Title: Macaca mulatta Secretory carrier-associated membrane protein (SCAMP3) [F6TUP0]

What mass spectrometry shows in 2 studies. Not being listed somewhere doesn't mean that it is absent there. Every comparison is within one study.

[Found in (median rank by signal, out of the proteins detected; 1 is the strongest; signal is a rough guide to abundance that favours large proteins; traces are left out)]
  superior temporal gyrus	no. 1200 of 6000 (1 study)
  hippocampus	no. 1300 of 5800 (1 study)
  frontal pole	no. 1300 of 6000 (1 study)
  pancreas	no. 1300 of 5300 (1 study)
  entorhinal cortex	no. 660 of 1300 (1 study)
  hypothalamus	no. 1500 of 6100 (1 study)
  primary visual cortex	no. 780 of 1200 (1 study)
  facial skin	no. 1300 of 3400 (1 study)
  thymus	no. 2000 of 6800 (1 study)
  supramarginal gyrus	no. 1900 of 6200 (1 study)
  adrenal gland	no. 2100 of 7100 (1 study)
  stomach	no. 2100 of 6600 (1 study)
  spleen	no. 2200 of 6400 (1 study)
  thyroid gland	no. 2100 of 5000 (1 study)
  ileocecum	no. 2100 of 5300 (1 study)
  liver	no. 2100 of 4900 (1 study)
  pituitary gland	no. 2700 of 7200 (1 study)
  aortic arch	no. 2400 of 4800 (1 study)
  cecum	no. 2800 of 6500 (1 study)
  fallopian tube	no. 2900 of 6400 (1 study)
  heart	no. 2100 of 3300 (1 study)
  lung	no. 3000 of 6200 (1 study)
  kidney	no. 2900 of 5900 (1 study)
  carotid artery	no. 2900 of 4500 (1 study)
  uterus	no. 3200 of 4800 (1 study)
  skin of back	no. 3400 of 5300 (1 study)
  duodenum	no. 3600 of 5900 (1 study)